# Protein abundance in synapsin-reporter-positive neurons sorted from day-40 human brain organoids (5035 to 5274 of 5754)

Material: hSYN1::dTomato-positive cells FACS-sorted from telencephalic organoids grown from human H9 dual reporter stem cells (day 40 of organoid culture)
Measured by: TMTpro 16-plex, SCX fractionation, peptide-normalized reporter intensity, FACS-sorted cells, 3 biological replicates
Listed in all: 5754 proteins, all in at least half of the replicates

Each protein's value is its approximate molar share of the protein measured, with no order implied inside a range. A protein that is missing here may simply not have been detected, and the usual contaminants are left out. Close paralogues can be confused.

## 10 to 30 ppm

| Gene name | Protein name |
| --- | --- |
| ABHD13 | Protein ABHD13 |
| ACTR5 | Actin-related protein 5 |
| ADAM17 | Disintegrin and metalloproteinase domain-containing protein 17 |
| AKAP13 | A-kinase anchor protein 13 |
| ALDH1L2 | Mitochondrial 10-formyltetrahydrofolate dehydrogenase |
| ANAPC1 | Anaphase-promoting complex subunit 1 |
| ANAPC2 | Anaphase-promoting complex subunit 2 |
| ANKHD1 | Ankyrin repeat and KH domain-containing protein 1 |
| AP1AR | AP-1 complex-associated regulatory protein |
| APPBP2 | Amyloid protein-binding protein 2 |
| ARNT2 | Aryl hydrocarbon receptor nuclear translocator 2 |
| ARSK | Arylsulfatase K |
| ATG2B | Autophagy-related protein 2 homolog B |
| ATP1A2 | Sodium/potassium-transporting ATPase subunit alpha-2 |
| B4GALNT1 | Beta-1,4 N-acetylgalactosaminyltransferase 1 |
| BAP1 | Ubiquitin carboxyl-terminal hydrolase BAP1 |
| BBX | HMG box transcription factor BBX |
| BICD2 | Protein bicaudal D homolog 2 |
| BIRC2 | Baculoviral IAP repeat-containing protein 2 |
| BIRC6 | Dual E2 ubiquitin-conjugating enzyme/E3 ubiquitin-protein ligase BIRC6 |
| BLTP3B | Bridge-like lipid transfer protein family member 3B |
| BNIP3 | BCL2/adenovirus E1B 19 kDa protein-interacting protein 3 |
| C7orf25 | UPF0415 protein C7orf25 |
| CASP7 | Caspase-7 |
| CBFA2T2 | Protein CBFA2T2 |
| CCNT2 | Cyclin-T2 |
| CDKAL1 | Threonylcarbamoyladenosine tRNA methylthiotransferase |
| CENPF | Centromere protein F |
| CHAF1A | Chromatin assembly factor 1 subunit A |
| CHEK1 | Serine/threonine-protein kinase Chk1 |
| CHUK | Inhibitor of nuclear factor kappa-B kinase subunit alpha |
| CLK3 | Dual specificity protein kinase CLK3 |
| COL3A1 | Collagen alpha-1(III) chain |
| CTTNBP2 | Cortactin-binding protein 2 |
| CUEDC2 | CUE domain-containing protein 2 |
| CWF19L2 | CWF19-like protein 2 |
| CYP2U1 | Cytochrome P450 2U1 |
| DCAF15 | DDB1- and CUL4-associated factor 15 |
| DDX59 | Probable ATP-dependent RNA helicase DDX59 |
| DIP2C | Disco-interacting protein 2 homolog C |
| DLG1 | Disks large homolog 1 |
| DMWD | Dystrophia myotonica WD repeat-containing protein |
| DNTTIP1 | Deoxynucleotidyltransferase terminal-interacting protein 1 |
| DOCK1 | Dedicator of cytokinesis protein 1 |
| DOCK3 | Dedicator of cytokinesis protein 3 |
| DVL3 | Segment polarity protein dishevelled homolog DVL-3 |
| ELAPOR2 | Endosome/lysosome-associated apoptosis and autophagy regulator family member 2 |
| ELF2 | ETS-related transcription factor Elf-2 |
| EPC1 | Enhancer of polycomb homolog 1 |
| ERMP1 | Endoplasmic reticulum metallopeptidase 1 |
| ETV6 | Transcription factor ETV6 |
| EXOC6 | Exocyst complex component 6 |
| FAM110A | Protein FAM110A |
| FAM114A1 | Protein NOXP20 |
| FAM171A2 | Protein FAM171A2 |
| FAM200C | Protein FAM200C |
| FAM76A | Protein FAM76A |
| FAM8A1 | Protein FAM8A1 |
| FANCI | Fanconi anemia group I protein |
| FBXL19 | F-box/LRR-repeat protein 19 |
| FBXO30 | F-box only protein 30 |
| FBXO38 | F-box only protein 38 |
| FHOD3 | FH1/FH2 domain-containing protein 3 |
| FIG4 | Polyphosphoinositide phosphatase |
| FKBPL | FK506-binding protein-like |
| FOCAD | Focadhesin |
| FOXO3 | Forkhead box protein O3 |
| FUT11 | GDP-fucose protein O-fucosyltransferase 4 |
| GABBR1 | Gamma-aminobutyric acid type B receptor subunit 1 |
| GCC2 | GRIP and coiled-coil domain-containing protein 2 |
| GCFC2 | Intron Large complex component GCFC2 |
| GUCY1A2 | Guanylate cyclase soluble subunit alpha-2 |
| GXYLT1 | Glucoside xylosyltransferase 1 |
| HAUS6 | HAUS augmin-like complex subunit 6 |
| HDAC4 | Histone deacetylase 4 |
| IFT74 | Intraflagellar transport protein 74 homolog |
| INO80 | Chromatin-remodeling ATPase INO80 |
| ITGB8 | Integrin beta-8 |
| KAZN | Kazrin |
| KCNN2 | Small conductance calcium-activated potassium channel protein 2 |
| KCTD6 | BTB/POZ domain-containing protein KCTD6 |
| KDM6A | Lysine-specific demethylase 6A |
| KIAA1549 | UPF0606 protein KIAA1549 |
| KIF1B | Kinesin-like protein KIF1B |
| KIF2C | Kinesin-like protein KIF2C |
| KLF16 | Krueppel-like factor 16 |
| KLHL29 | Kelch-like protein 29 |
| KRT18 | Keratin, type I cytoskeletal 18 |
| KRT8 | Keratin, type II cytoskeletal 8 |
| L3MBTL2 | Lethal(3)malignant brain tumor-like protein 2 |
| LCMT2 | tRNA wybutosine-synthesizing protein 4 |
| LIN37 | Protein lin-37 homolog |
| LIN9 | Protein lin-9 homolog |
| LONRF2 | LON peptidase N-terminal domain and RING finger protein 2 |
| LRRC14 | Leucine-rich repeat-containing protein 14 |
| LTV1 | Protein LTV1 homolog |
| MAGT1 | Dolichyl-diphosphooligosaccharide--protein glycosyltransferase subunit MAGT1 |
| MAPK11 | Mitogen-activated protein kinase 11 |
| MAPKAPK3 | MAP kinase-activated protein kinase 3 |
| MCF2L | Guanine nucleotide exchange factor DBS |
| MCL1 | Induced myeloid leukemia cell differentiation protein Mcl-1 |
| MCUB | Calcium uniporter regulatory subunit MCUb, mitochondrial |
| MFSD10 | Major facilitator superfamily domain-containing protein 10 |
| MGA | MAX gene-associated protein |
| MICU2 | Calcium uptake protein 2, mitochondrial |
| MIDEAS | Mitotic deacetylase-associated SANT domain protein |
| MRC2 | C-type mannose receptor 2 |
| MROH1 | Maestro heat-like repeat-containing protein family member 1 |
| MTG1 | Mitochondrial ribosome-associated GTPase 1 |
| MTMR14 | Phosphatidylinositol-3,5-bisphosphate 3-phosphatase MTMR14 |
| MTMR3 | Phosphatidylinositol-3,5-bisphosphate 3-phosphatase MTMR3 |
| MTTP | Microsomal triglyceride transfer protein large subunit |
| MYO9B | Unconventional myosin-IXb |
| MYT1L | Myelin transcription factor 1-like protein |
| NCOA6 | Nuclear receptor coactivator 6 |
| NCOR2 | Nuclear receptor corepressor 2 |
| NEK1 | Serine/threonine-protein kinase Nek1 |
| NHSL1 | NHS-like protein 1 |
| NSMCE4A | Non-structural maintenance of chromosomes element 4 homolog A |
| NSUN6 | tRNA (cytosine(72)-C(5))-methyltransferase NSUN6 |
| NUB1 | NEDD8 ultimate buster 1 |
| NUFIP1 | FMR1-interacting protein NUFIP1 |
| NUSAP1 | Nucleolar and spindle-associated protein 1 |
| OPHN1 | Oligophrenin-1 |
| OSBPL1A | Oxysterol-binding protein-related protein 1 |
| OSBPL6 | Oxysterol-binding protein-related protein 6 |
| PANK2 | Pantothenate kinase 2, mitochondrial |
| PARD3 | Partitioning defective 3 homolog |
| PDF | Peptide deformylase, mitochondrial |
| PDLIM7 | PDZ and LIM domain protein 7 |
| PDZRN3 | E3 ubiquitin-protein ligase PDZRN3 |
| PHF20 | PHD finger protein 20 |
| PHLDB1 | Pleckstrin homology-like domain family B member 1 |
| PIK3C2A | Phosphatidylinositol 4-phosphate 3-kinase C2 domain-containing subunit alpha |
| PIKFYVE | 1-phosphatidylinositol 3-phosphate 5-kinase |
| PLCD1 | 1-phosphatidylinositol 4,5-bisphosphate phosphodiesterase delta-1 |
| PLEKHA1 | Pleckstrin homology domain-containing family A member 1 |
| PLEKHA5 | Pleckstrin homology domain-containing family A member 5 |
| PNMA8B | Paraneoplastic antigen-like protein 8B |
| POC1A | POC1 centriolar protein homolog A |
| POGLUT3 | Protein O-glucosyltransferase 3 |
| POLG2 | DNA polymerase subunit gamma-2 |
| POLI | DNA polymerase iota |
| POLR2M | DNA-directed RNA polymerase II subunit GRINL1A |
| PPFIA1 | Liprin-alpha-1 |
| PRC1 | Protein regulator of cytokinesis 1 |
| PRDM2 | PR domain zinc finger protein 2 |
| PRDM8 | PR domain zinc finger protein 8 |
| PRNP | Major prion protein |
| PRORP | Mitochondrial ribonuclease P catalytic subunit |
| PROX1 | Prospero homeobox protein 1 |
| PSMC3IP | Homologous-pairing protein 2 homolog |
| PTGES | Prostaglandin E synthase |
| PTGFRN | Prostaglandin F2 receptor negative regulator |
| PTK7 | Inactive tyrosine-protein kinase 7 |
| PTPRA | Receptor-type tyrosine-protein phosphatase alpha |
| PTPRS | Receptor-type tyrosine-protein phosphatase S |
| QSER1 | Glutamine and serine-rich protein 1 |
| RAB29 | Ras-related protein Rab-7L1 |
| RAB33B | Ras-related protein Rab-33B |
| RAB39A | Ras-related protein Rab-39A |
| RACGAP1 | Rac GTPase-activating protein 1 |
| RAD54L2 | Helicase ARIP4 |
| RALGAPA2 | Ral GTPase-activating protein subunit alpha-2 |
| RB1CC1 | RB1-inducible coiled-coil protein 1 |
| RENBP | N-acylglucosamine 2-epimerase |
| RIOK1 | Serine/threonine-protein kinase RIO1 |
| RNF31 | E3 ubiquitin-protein ligase RNF31 |
| RNF34 | E3 ubiquitin-protein ligase RNF34 |
| RTN4IP1 | NAD(P)H oxidoreductase RTN4IP1, mitochondrial |
| RUFY2 | RUN and FYVE domain-containing protein 2 |
| SBF2 | Myotubularin-related protein 13 |
| SCARB1 | Scavenger receptor class B member 1 |
| SECISBP2 | Selenocysteine insertion sequence-binding protein 2 |
| SEPSECS | O-phosphoseryl-tRNA(Sec) selenium transferase |
| SETD1B | Histone-lysine N-methyltransferase SETD1B |
| SEZ6L | Seizure 6-like protein |
| SH3GL3 | Endophilin-A3 |
| SIPA1L2 | Signal-induced proliferation-associated 1-like protein 2 |
| SLC12A2 | Solute carrier family 12 member 2 |
| SLC33A1 | Acetyl-coenzyme A transporter 1 |
| SLC39A10 | Zinc transporter ZIP10 |
| SMCR8 | Guanine nucleotide exchange protein SMCR8 |
| SMG6 | Telomerase-binding protein EST1A |
| SOWAHC | Ankyrin repeat domain-containing protein SOWAHC |
| SPDL1 | Protein Spindly |
| SPG11 | Spatacsin |
| SPHK2 | Sphingosine kinase 2 |
| SREBF2 | Sterol regulatory element-binding protein 2 |
| STK11IP | Serine/threonine-protein kinase 11-interacting protein |
| STK26 | Serine/threonine-protein kinase 26 |
| STOM | Stomatin |
| TACC2 | Transforming acidic coiled-coil-containing protein 2 |
| TAF1 | Transcription initiation factor TFIID subunit 1 |
| TAF5L | TAF5-like RNA polymerase II p300/CBP-associated factor-associated factor 65 kDa subunit 5L |
| TAPBP | Tapasin |
| TARS3 | Threonine--tRNA ligase 2, cytoplasmic |
| TCP11L1 | T-complex protein 11-like protein 1 |
| TDRD7 | Tudor domain-containing protein 7 |
| TECPR1 | Tectonin beta-propeller repeat-containing protein 1 |
| TEFM | Transcription elongation factor, mitochondrial |
| TELO2 | Telomere length regulation protein TEL2 homolog |
| TEX2 | Testis-expressed protein 2 |
| TFE3 | Transcription factor E3 |
| TIMELESS | Protein timeless homolog |
| TMEM165 | Putative divalent cation/proton antiporter TMEM165 |
| TMEM231 | Transmembrane protein 231 |
| TNRC6B | Trinucleotide repeat-containing gene 6B protein |
| TNRC6C | Trinucleotide repeat-containing gene 6C protein |
| TOR3A | Torsin-3A |
| TRAF3 | TNF receptor-associated factor 3 |
| TRAF3IP1 | TRAF3-interacting protein 1 |
| TRAF4 | TNF receptor-associated factor 4 |
| TRIM9 | E3 ubiquitin-protein ligase TRIM9 |
| TRMT11 | tRNA (guanine(10)-N(2))-methyltransferase TRMT11 |
| TTC21B | Tetratricopeptide repeat protein 21B |
| TTC39C | Tetratricopeptide repeat protein 39C |
| TTC7B | Tetratricopeptide repeat protein 7B |
| TUT7 | Terminal uridylyltransferase 7 |
| TXNIP | Thioredoxin-interacting protein |
| UEVLD | Ubiquitin-conjugating enzyme E2 variant 3 |
| URB1 | Nucleolar pre-ribosomal-associated protein 1 |
| USP13 | Ubiquitin carboxyl-terminal hydrolase 13 |
| VARS2 | Valine--tRNA ligase, mitochondrial |
| WDR59 | GATOR2 complex protein WDR59 |
| WDR6 | tRNA (34-2'-O)-methyltransferase regulator WDR6 |
| WFS1 | Wolframin |
| WWP2 | NEDD4-like E3 ubiquitin-protein ligase WWP2 |
| YBX3 | Y-box-binding protein 3 |
| YEATS2 | YEATS domain-containing protein 2 |
| ZBTB17 | Zinc finger and BTB domain-containing protein 17 |
| ZBTB21 | Zinc finger and BTB domain-containing protein 21 |
| ZFPM2 | Zinc finger protein ZFPM2 |
| ZNF281 | Zinc finger protein 281 |
| ZNF587 | Zinc finger protein 587 |
| ZNF592 | Zinc finger protein 592 |
| ZNF644 | Zinc finger protein 644 |
| ZNF770 | Zinc finger protein 770 |
| ZNF821 | Zinc finger protein 821 |
| ZZZ3 | ZZ-type zinc finger-containing protein 3 |